Hdgfl2 Hepatoma-derived growth factor-related protein 2, Mus musculus (entries 1 to 200 of 401)

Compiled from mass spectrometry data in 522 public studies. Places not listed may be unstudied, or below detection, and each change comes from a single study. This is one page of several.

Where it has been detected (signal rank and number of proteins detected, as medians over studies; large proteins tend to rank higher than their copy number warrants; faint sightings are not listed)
- blood myeloid cells; no. 250 of 6000 (1 study)
- MH22a cells; no. 560 of 6300 (1 study)
- activated CD4+ T cells; no. 530 of 4600 (2 studies, 460 to 590)
- dentate gyrus granule cell layer; no. 520 of 3700 (1 study)
- mast cells; no. 700 of 6600 (1 study)
- forebrain excitatory neurons; no. 630 of 4700 (1 study)
- induced regulatory T cells; no. 630 of 3800 (1 study)
- Th17 cells; no. 830 of 6000 (1 study)
- naive CD4+ T cells; no. 680 of 3800 (3 studies, 210 to 1500)
- small cell lung cancer cells; no. 840 of 5700 (1 study)
- KP-1 cells; no. 700 of 3600 (1 study)
- inhibitory forebrain neurons; no. 730 of 3800 (1 study)
- BMA3.1A7 cells; no. 890 of 5500 (1 study)
- activated splenocytes; no. 860 of 5000 (1 study)
- activated B cells; no. 1100 of 7800 (2 studies, 900 to 1300)
- small intestine; no. 990 of 6000 (2 studies, 480 to 1500)
- lymph node T cells; no. 1100 of 7000 (1 study)
- hematopoietic stem cells; no. 990 of 4900 (2 studies, 620 to 1400)
- naive CD8+ T cells; no. 990 of 4700 (2 studies, 920 to 1100)
- Th2 cells; no. 1200 of 7200 (2 studies, 660 to 1800)
- tenocytes; no. 1100 of 6200 (1 study)
- forebrain; no. 1300 of 7600 (1 study)
- rod photoreceptors; no. 480 of 1100 (1 study)
- ovary; no. 1200 of 6900 (2 studies, 1100 to 1400)
- kidney medullary cells; no. 980 of 4200 (1 study)
- cardiac outflow tract; no. 1200 of 6200 (1 study)
- liver sinusoidal endothelial cells; no. 1200 of 6500 (1 study)
- cortical neurons; no. 1200 of 5800 (6 studies, 390 to 3300)
- Ba/F3 cells; no. 1100 of 5300 (2 studies, 950 to 1300)
- thymus; no. 1400 of 7800 (3 studies, 1200 to 2000)
- embryo head; no. 1400 of 7400 (1 study)
- KPK cells; no. 960 of 3700 (1 study)
- J774A.1 cells; no. 1200 of 5900 (1 study)
- pancreatic cancer cells; no. 1400 of 7100 (1 study)
- blood basophils; no. 990 of 3700 (1 study)
- cortical neurons (Mus musculus with West Nile virus); no. 1200 of 4800 (1 study)
- spinal cord stem cell cultures; no. 1200 of 4900 (1 study)
- fibroblasts; no. 1400 of 6400 (2 studies, 1100 to 1600)
- B16-F10 cells; no. 1500 of 7400 (1 study)
- CD4+ T cells; no. 1400 of 6600 (8 studies, middle half 1000 to 1600)
- spleen B cells; no. 1400 of 5900 (2 studies, 1200 to 1600)
- posterior presomitic mesoderm; no. 1500 of 7400 (1 study)
- C2C12 cells; no. 1400 of 6100 (2 studies, 1100 to 1700)
- glomeruli; no. 1800 of 9700 (1 study)
- retina; no. 1000 of 3100 (15 studies, middle half 750 to 1300)
- spinal cord neural stem cells; no. 1300 of 5400 (1 study)
- CLU177 cells; no. 1200 of 4100 (1 study)
- embryonic stem cells; no. 1300 of 5000 (23 studies, middle half 1000 to 1700)
- kidney glomerulus; no. 1700 of 8800 (1 study)
- T cells; no. 1500 of 6100 (3 studies, 800 to 1900)
- hepatoma cells; no. 1800 of 8600 (1 study)
- neocortex; no. 1400 of 5100 (1 study)
- NIH-3T3 cells; no. 1300 of 4900 (7 studies, 720 to 2000)
- activated T cells; no. 910 of 2300 (1 study)
- muscle stem cells; no. 1500 of 5900 (2 studies, 1000 to 1900)
- intestine; no. 1700 of 7600 (3 studies, 1600 to 2300)
- testis; no. 1400 of 5500 (8 studies, middle half 990 to 1500)
- mIMCD-3 cells; no. 1400 of 5100 (2 studies, 1000 to 1700)
- neural progenitor cells; no. 1300 of 4600 (2 studies, 1300 to 1400)
- neural stem cells; no. 1200 of 4000 (3 studies, 790 to 1400)
- spleen T cells; no. 1100 of 3300 (1 study)
- lung tumor; no. 1400 of 5000 (2 studies, 1200 to 1500)
- skin fibroblasts; no. 1400 of 5400 (1 study)
- round spermatids; no. 1400 of 5200 (1 study)
- cortical GFP-negative cells; no. 1200 of 3900 (2 studies, 730 to 1800)
- NSC-34 cells; no. 1600 of 6300 (1 study)
- LSK hematopoietic stem and progenitor cells; no. 780 of 1500 (1 study)
- bEnd.3 cells; no. 1500 of 5300 (2 studies, 1200 to 1700)
- B16 cells; no. 1500 of 5600 (1 study)
- neuroblastoma tumor; no. 1800 of 8200 (2 studies, 880 to 2800)
- MEF cells; no. 1400 of 5100 (1 study)
- RAW264.7 cells; no. 1500 of 5100 (4 studies, 1000 to 2500)
- hippocampal CA pyramidal cell layer; no. 1300 of 3800 (1 study)
- microglia; no. 1600 of 6000 (9 studies, middle half 1500 to 2000)
- hypothalamus; no. 1600 of 6000 (5 studies, 1400 to 4100)
- marginal zone B cells; no. 1500 of 4900 (1 study)
- splenic marginal zone B cells; no. 1500 of 4900 (1 study)
- alveolar type 2 cells; no. 1300 of 3700 (1 study)
- CD8+ T cells; no. 1700 of 6500 (14 studies, middle half 1400 to 2000)
- Hoxb8-FL cells; no. 1100 of 2600 (1 study)
- midbrain; no. 1500 of 5100 (1 study)
- C2C12 myoblasts; no. 880 of 1700 (1 study)
- LLC cells; no. 1600 of 5500 (1 study)
- spinal cord macrophages; no. 2000 of 8400 (1 study)
- colon; no. 1900 of 7500 (5 studies, 840 to 2900)
- lung tumor-derived cells; no. 930 of 1800 (1 study)
- MutuDC cells; no. 1800 of 6400 (1 study)
- AML cells; no. 1600 of 5600 (1 study)
- CGR8 cells; no. 1700 of 6000 (1 study)
- glomerular endothelial cells; no. 1400 of 4000 (1 study)
- kidney abscess (Mus musculus with Staphylococcus aureus); no. 1000 of 2100 (1 study)
- anterior presomitic mesoderm; no. 1900 of 7500 (1 study)
- mesangial cells; no. 1300 of 3500 (1 study)
- embryonic fibroblasts; no. 1700 of 5900 (22 studies, middle half 1500 to 2300)
- blood progenitor cells; no. 2000 of 8300 (1 study)
- pancreatic epithelial cells; no. 1600 of 5400 (1 study)
- cortical astrocytes; no. 1800 of 6500 (1 study)
- femur; no. 1800 of 6200 (1 study)
- somites; no. 2000 of 7500 (1 study)
- colon epithelium (Mus musculus with Citrobacter rodentium); no. 1800 of 6300 (1 study)
- kidney tubules; no. 1800 of 6100 (2 studies, 1500 to 2100)
- thalamus; no. 2200 of 8800 (1 study)
- B cells; no. 1800 of 6000 (3 studies, 1500 to 1800)
- astrocytes; no. 1900 of 6200 (1 study)
- dorsal root ganglion; no. 2100 of 7900 (3 studies, 1800 to 3000)
- monocytic MDSCs; no. 1000 of 1900 (1 study)
- cerebral cortex; no. 2000 of 6600 (9 studies, middle half 860 to 2700)
- leukemia stem cells; no. 1900 of 6100 (2 studies)
- cerebellum; no. 1900 of 6000 (7 studies, 1400 to 3200)
- cardiac endothelial cells; no. 1100 of 2100 (1 study)
- bone marrow pro/pre-B cells; no. 1600 of 4200 (1 study)
- embryonic cerebral cortex; no. 2000 of 6200 (2 studies, 1700 to 2200)
- tendon; no. 1500 of 3600 (1 study)
- cancer-associated fibroblasts; no. 1900 of 5500 (1 study)
- spleen; no. 2100 of 7000 (10 studies, middle half 1800 to 2700)
- blastocyst; no. 1800 of 5100 (2 studies, 1100 to 2500)
- natural killer cells; no. 1700 of 4600 (1 study)
- lens; no. 1400 of 3200 (1 study)
- LM3 cells; no. 2000 of 5800 (1 study)
- cortical cultures; no. 1700 of 4200 (1 study)
- muscle; no. 1500 of 3500 (2 studies, 1200 to 1900)
- liver endothelial cells; no. 1700 of 4100 (1 study)
- podocytes; no. 1900 of 5500 (2 studies, 1800 to 2100)
- pluripotent stem cells; no. 2200 of 7000 (1 study)
- cytotoxic T cells; no. 2200 of 6600 (5 studies, 1800 to 2300)
- large intestine; no. 2300 of 7300 (1 study)
- gastruloids; no. 1900 of 5000 (1 study)
- head; no. 2000 of 5800 (1 study)
- Neuro-2a cells; no. 2000 of 5200 (2 studies, 1100 to 2800)
- bone marrow neutrophils; no. 1700 of 3800 (2 studies, 1300 to 2100)
- intestinal crypts; no. 1700 of 4100 (1 study)
- GT1-7 cells; no. 1700 of 3700 (1 study)
- bone marrow inflammatory monocytes; no. 2300 of 6700 (1 study)
- nucleus pulposus; no. 1800 of 4300 (1 study)
- cortical cultures (Mus musculus with Human alphaherpesvirus 1); no. 1800 of 4100 (1 study)
- lineage-negative bone marrow cells; no. 1800 of 4000 (1 study)
- forearm bone; no. 2300 of 6400 (1 study)
- EpH4 cells; no. 1200 of 1800 (1 study)
- glomerulus; no. 1900 of 4200 (3 studies, 1300 to 3400)
- kidney cortex; no. 1200 of 1800 (1 study)
- lung adenocarcinoma cells; no. 2200 of 5500 (1 study)
- aorta; no. 1900 of 4200 (2 studies, 1300 to 2500)
- diaphragm; no. 2300 of 6100 (1 study)
- lung; no. 2200 of 5800 (17 studies, middle half 1800 to 2700)
- pelvis; no. 2300 of 6100 (1 study)
- Pfa1 cells; no. 1900 of 4100 (1 study)
- MIN6 cells; no. 2700 of 8300 (1 study)
- hematopoietic progenitor cells; no. 2400 of 6600 (1 study)
- immortalized bone marrow-derived macrophages; no. 2000 of 4400 (5 studies, 1800 to 2200)
- Hoxb8 progenitor cells; no. 2100 of 4800 (1 study)
- bone marrow monocytes; no. 1900 of 4100 (1 study)
- bone marrow-derived dendritic cells; no. 1700 of 3200 (1 study)
- gonadal adipose tissue; no. 2400 of 6400 (1 study)
- bone marrow-derived macrophages; no. 2400 of 6200 (7 studies, 1200 to 3800)
- colon epithelial cells; no. 2600 of 7300 (2 studies)
- iKras PDAC cells; no. 2200 of 5100 (1 study)
- corpus callosum; no. 2200 of 5100 (2 studies, 2100 to 2300)
- N9 microglia; no. 2500 of 6300 (1 study)
- visceral adipose tissue; no. 2500 of 6300 (2 studies, 1500 to 3500)
- pancreas; no. 2700 of 7400 (2 studies)
- preMegE bone marrow progenitors; no. 2000 of 4200 (1 study)
- T-cell blasts; no. 2000 of 4100 (1 study)
- brain endothelial cells; no. 1900 of 3700 (4 studies, 1200 to 2300)
- tail tendon; no. 1500 of 2300 (1 study)
- subcutaneous white adipose tissue; no. 2500 of 6100 (3 studies, 1400 to 5000)
- neural retina; no. 2500 of 6200 (2 studies, 1500 to 3500)
- brain; no. 2400 of 5800 (27 studies, middle half 1700 to 2700)
- IMG microglial cells; no. 2800 of 7700 (2 studies, 2700 to 2900)
- ML-1 cells; no. 2700 of 7000 (1 study)
- peritoneal exudate cells; no. 2200 of 4700 (1 study)
- bone marrow; no. 2900 of 7600 (2 studies, 2700 to 3000)
- heart; no. 2300 of 4700 (12 studies, middle half 1800 to 2600)
- hepatocytes; no. 2100 of 3900 (5 studies, 890 to 2600)
- left ventricle; no. 2300 of 4900 (4 studies, 1100 to 3700)
- AML12 cells; no. 2500 of 5800 (2 studies)
- spinal cord; no. 2400 of 5300 (2 studies, 2000 to 2900)
- sciatic nerve; no. 2800 of 6700 (4 studies, 1300 to 4000)
- liver; no. 2500 of 5300 (58 studies, middle half 1700 to 2800)
- BV-2 cells; no. 2600 of 6200 (3 studies, 1700 to 3300)
- stomach; no. 2900 of 7700 (3 studies, 2600 to 3600)
- mammary tumor cells; no. 1800 of 2700 (1 study)
- pancreatic islets; no. 2900 of 7200 (4 studies, 2000 to 3400)
- embryo; no. 2500 of 5400 (2 studies, 2300 to 2700)
- preCFU-E bone marrow progenitors; no. 2300 of 4400 (1 study)
- primary myoblasts; no. 2400 of 5000 (2 studies, 2200 to 2700)
- mini-oocytes; no. 2700 of 6000 (1 study)
- prefrontal cortex; no. 2600 of 5600 (4 studies, 1400 to 3100)
- primary neurons; no. 3300 of 9200 (1 study)
- sublingual gland; no. 2200 of 3900 (1 study)
- colon (Mus musculus with Citrobacter rodentium); no. 2400 of 4700 (1 study)
- MPC3 cells; no. 1800 of 2500 (1 study)
- calvarial osteoblasts; no. 2500 of 4800 (1 study)
- lung neutrophils; no. 2200 of 4000 (2 studies, 2000 to 2500)
- granulosa cells; no. 2000 of 3200 (1 study)
- Pfa1 embryonic fibroblasts; no. 1900 of 2800 (1 study)
- MII oocytes; no. 2600 of 5200 (2 studies)
- heart left ventricle; no. 2300 of 4000 (2 studies, 1900 to 2700)
- late 1-cell embryo; no. 2700 of 5200 (2 studies, 2500 to 2800)
- skeletal muscle; no. 2300 of 3800 (5 studies, 1600 to 4500)
- brown adipose tissue; no. 2900 of 6000 (3 studies, 2400 to 3900)